Mus musculus Negr1 (Neuronal growth regulator 1)

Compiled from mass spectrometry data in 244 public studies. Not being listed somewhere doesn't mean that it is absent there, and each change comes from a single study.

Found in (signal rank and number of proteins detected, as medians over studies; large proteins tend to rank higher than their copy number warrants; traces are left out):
  hippocampal neurons [rank 400 of 7300 (2 studies, 250 to 560)]
  cerebrospinal fluid [rank 170 of 1100 (7 studies, 150 to 330)]
  hypothalamus [rank 440 of 3900 (9 studies, middle half 410 to 1100)]
  brain interstitial fluid [rank 180 of 510 (1 study)]
  dentate gyrus [rank 490 of 3800 (2 studies, 410 to 580)]
  primary neurons [rank 570 of 5000 (2 studies, 510 to 640)]
  cerebral cortex [rank 560 of 4500 (15 studies, middle half 320 to 740)]
  cortical neurons [rank 570 of 4800 (8 studies, middle half 370 to 1200)]
  cortex [rank 500 of 3400 (4 studies, 400 to 1700)]
  brainstem [rank 610 of 5000 (2 studies, 460 to 770)]
  mixed forebrain culture [rank 520 of 3300 (1 study)]
  striatum [rank 630 of 4600 (10 studies, middle half 520 to 720)]
  brain [rank 650 of 4700 (44 studies, middle half 470 to 1000)]
  frontal cortex [rank 730 of 5400 (2 studies, 230 to 1200)]
  forebrain [rank 430 of 1800 (1 study)]
  prefrontal cortex [rank 820 of 5600 (4 studies, 510 to 1100)]
  medial forebrain bundle [rank 430 of 1500 (1 study)]
  circle of Willis [rank 710 of 4000 (1 study)]
  motor cortex [rank 540 of 2100 (1 study)]
  cerebellum [rank 710 of 3500 (12 studies, middle half 640 to 1200)]
  ventral tegmental area [rank 690 of 3200 (1 study)]
  caudate putamen [rank 480 of 1500 (1 study)]
  thalamus [rank 920 of 5200 (2 studies, 610 to 1200)]
  hippocampus [rank 830 of 4200 (43 studies, middle half 540 to 1100)]
  dentate gyrus granule cell layer [rank 810 of 3700 (1 study)]
  neural retina [rank 1200 of 6200 (2 studies, 1100 to 1300)]
  ventral mesencephalon [rank 580 of 1500 (1 study)]
  gonadal white adipose tissue [rank 500 of 1000 (1 study)]
  nucleus accumbens [rank 640 of 1700 (4 studies, 370 to 770)]
  olfactory bulb [rank 950 of 3600 (3 studies, 400 to 1500)]
  spinal cord [rank 930 of 3300 (5 studies, 580 to 2300)]
  hippocampal CA pyramidal cell layer [rank 1000 of 3800 (1 study)]
  retina [rank 1000 of 3800 (14 studies, middle half 730 to 1300)]
  cultured hippocampal neurons [rank 1200 of 4400 (1 study)]
  subcutaneous adipose tissue [rank 1900 of 8700 (1 study)]
  corpus callosum [rank 1500 of 5100 (2 studies, 800 to 2300)]
  hippocampal slice culture [rank 990 of 1800 (1 study)]
  visceral adipose tissue [rank 2300 of 8700 (1 study)]
  medial prefrontal cortex [rank 1200 of 2400 (1 study)]
  cortico-hippocampal neurons [rank 1500 of 3800 (1 study)]
  subcutaneous white adipose tissue [rank 2500 of 7100 (2 studies, 2400 to 2500)]
  epididymal white adipose tissue [rank 2500 of 6700 (2 studies, 2000 to 2900)]
  astrocytes [rank 2500 of 6800 (2 studies, 2200 to 2900)]
  gonadal adipose tissue [rank 2700 of 6400 (1 study)]
  cortical cultures [rank 2200 of 4200 (1 study)]
  cortical cultures (Mus musculus with Human alphaherpesvirus 1) [rank 2200 of 4100 (1 study)]
  Purkinje cells [rank 1800 of 2600 (1 study)]
  embryonic cerebral cortex [rank 2900 of 6200 (2 studies, 2700 to 3100)]
  cortical neurons (Mus musculus with West Nile virus) [rank 2600 of 4800 (1 study)]
  brown adipose tissue [rank 3000 of 6000 (4 studies, 2500 to 3800)]
  heart [rank 3200 of 4800 (1 study)]
  sciatic nerve [rank 3800 of 7000 (3 studies, 3100 to 4500)]
  neuroblastoma tumor [rank 4300 of 8200 (2 studies, 3300 to 5300)]
  NIH-3T3 cells [rank 3800 of 5700 (1 study)]
  pancreatic islets [rank 4300 of 7200 (2 studies, 3800 to 4900)]
  hippocampal graft (Homo sapiens with Mus musculus) [rank 4600 of 7600 (1 study)]
  spinal cord stem cell cultures [rank 5000 of 7700 (1 study)]

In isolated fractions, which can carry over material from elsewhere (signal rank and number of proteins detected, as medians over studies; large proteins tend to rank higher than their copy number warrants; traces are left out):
  prefrontal cortex, synaptic membranes [rank 160 of 3100 (1 study)]
  hippocampus, synaptic membranes [rank 160 of 2900 (1 study)]
  cortical neuron neurites, neurites [rank 240 of 4500 (1 study)]
  cerebellum, synaptic membranes [rank 210 of 3000 (1 study)]
  striatum, synaptosomes [rank 350 of 7800 (1 study)]
  cerebral cortex, synaptoneurosomes [rank 400 of 5500 (2 studies, 360 to 440)]
  brain, extracellular vesicles [rank 250 of 2100 (3 studies, 110 to 510)]
  cerebral cortex, synaptosomes [rank 440 of 6400 (2 studies, 210 to 670)]
  hippocampus, synaptosomes [rank 430 of 4800 (5 studies, 290 to 1000)]
  cerebral cortex, cytosol [rank 560 of 8200 (1 study)]
  cortical neurons, membranes [rank 280 of 1900 (1 study)]
  striatum, synaptic membranes [rank 340 of 2700 (2 studies, 200 to 480)]
  brain and spinal cord, myelin [rank 440 of 4400 (1 study)]
  frontal cortex, synaptosomes [rank 370 of 3100 (1 study)]
  brain, synaptoneurosomes [rank 440 of 4300 (1 study)]
  hippocampus, P2 membrane fraction [rank 380 of 2900 (1 study)]
  inferior colliculus, synaptosome-enriched P2 fraction [rank 500 of 4700 (1 study)]
  cortical neuron soma, soma [rank 560 of 5800 (1 study)]
  forebrain, integral membranes [rank 340 of 1900 (1 study)]
  cerebral cortex, synaptic membranes [rank 270 of 1100 (1 study)]
  brain, synaptic vesicles [rank 440 of 3100 (1 study)]
  brain, membranes [rank 530 of 3900 (3 studies, 480 to 570)]
  synaptosomes [rank 410 of 2300 (2 studies, 400 to 420)]
  striatum synaptosomes, synaptosomes [rank 430 of 2500 (1 study)]
  hippocampus, autophagic vesicles [rank 380 of 1800 (1 study)]
  adipocytes, extracellular vesicles [rank 290 of 1000 (1 study)]
  hippocampus, cytosol [rank 820 of 7800 (1 study)]
  brain, mitochondria [rank 510 of 2700 (2 studies, 490 to 530)]
  brain, myelin [rank 430 of 1600 (1 study)]
  hippocampus, FACS-sorted mossy fiber synaptosomes [rank 540 of 2400 (1 study)]
  spinal cord, insoluble fraction [rank 930 of 3800 (1 study)]
  retina, membranes [rank 1100 of 4200 (1 study)]

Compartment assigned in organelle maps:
  plasma membrane [cortical neurons, kidney]

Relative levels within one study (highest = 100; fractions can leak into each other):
  brain 100, kidney 8, liver 6
  brain 100, liver 11, kidney 10
  brain 100, subcutaneous white adipose tissue 16, gonadal adipose tissue 13, large intestine 3, down to stomach 2
  dorsal spinal cord 100, sciatic nerve 20, dorsal root ganglion 5

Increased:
  trametinib plus nintedanib (3 days) vs untreated [secreted proteins in concentrated culture supernatant of mouse 9091 pancreatic cancer cells]: 190x (n=3)
  trametinib plus nintedanib (7 days) vs untreated [secreted proteins in concentrated culture supernatant of mouse 9091 pancreatic cancer cells]: 1100x (n=3)
  4 weeks vs 1 week of age [brain of C57BL/6J mice]: 1.6x (n=9)
  pexidartinib (PLX3397) microglia depletion vs untreated control [cerebrospinal fluid of 3-month-old C57BL/6J mice]: 1.9x (n=9)
  high-fat diet-induced obesity vs chow-fed control [inguinal white adipose tissue of adult male C57BL/6J mice]: 2.2x (n=5)
  E15.5 vs E14 [neocortex lysate of CD-1 mice]: 3.3x (n=3)

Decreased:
  high-fat diet vs normal chow diet [interscapular brown adipose tissue of mice]: 1.4x (n=4)
  A30P alpha-synuclein transgenic vs wild type, at 18 months of age [cerebrospinal fluid of mice]: 1.5x (n=6)
  Hpb infection (day 14) vs naive, in mast cell ST2 cKO mice [duodenum of adult MCPT5Cre x ST2f/f mast cell ST2 conditional knockout mice]: 2.7x (n=4)
  cyclopiazonic acid (36 h) vs untreated [cranial motor neurons induced from mouse embryonic stem cells]: 1.8x (n=2)
  medium from Atg7 knockout adipocytes vs medium from wild type adipocytes, both on high-fat diet [medium conditioned for 24 h by gonadal white adipose tissue adipocytes from high-fat-diet-fed mice]: 2.3x (n=4)
  4 weeks vs 1 week of age [kidney of C57BL/6J mice]: 4.2x (n=10)
  beta-cell Vps41 knockout vs floxed control [pancreatic islets of female mice]: 5.7x (n=3)
  high-fat diet vs control diet [visceral white adipose tissue of adult male C57BL/6 mice]: 2.1x (n=6)
  high-fat diet in low responders vs control diet [visceral white adipose tissue of adult male C57BL/6 mice]: 2.4x (n=6)

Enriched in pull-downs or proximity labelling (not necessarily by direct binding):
  light irradiation (100 mA) vs no light [biotin-labeled proteins enriched from mouse cerebellum after in vivo photo-proximity labeling with GRID2 nanobody Nb381-DBF and labeling reagent 2]: quantified only in light 100 mA (n=2)
  light irradiation (100 mA) vs no light [biotin-labeled proteins enriched from mouse cerebellum after in vivo photo-proximity labeling with GRID2 nanobody Nb381-DBF and labeling reagent 3 (Hyd-PEG4-dBt)]: 2.2x (n=2)
  anti-IgLON5 antibody-induced IgLON5 cluster proximity labeling vs control IgG labeling [primary hippocampal neurons from wild-type neonatal mice cultured to DIV12, biotinylated by antibody-guided proximity labeling]: 10x (n=4)
  APEX2 labeling vs APEX2-negative control [streptavidin pull-downs from ventral midbrain of adult mice with APEX2 expressed in dopaminergic neurons]: quantified only in VM APEX2 (n=4)

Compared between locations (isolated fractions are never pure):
  brain capillary fraction vs whole brain lysate [Mus musculus]: 13x lower (n=4)
  dorsal spinal cord vs dorsal root ganglia [Mus musculus]: 20x higher (n=6)
  hippocampus vs cerebral cortex [Mus musculus]: 2.6x lower (n=16)
  kidney vs brain [Mus musculus]: 13x lower (n=2)
  kidney vs brain [Mus musculus]: 10x lower (n=2)
  liver vs brain [Mus musculus]: 15x lower (n=2)
  liver vs brain [Mus musculus]: 9.6x lower (n=2)